Neurospora crassa trp-5, tryptophan--tRNA ligase [Q1K6W9]

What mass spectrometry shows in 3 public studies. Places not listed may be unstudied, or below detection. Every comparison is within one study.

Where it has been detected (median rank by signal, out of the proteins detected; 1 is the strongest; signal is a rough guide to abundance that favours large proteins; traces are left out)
  mycelium	no. 180 of 3600 (1 study)
  conidia	no. 320 of 3600 (1 study)
  cultured cells	no. 430 of 3200 (2 studies, 310 to 550)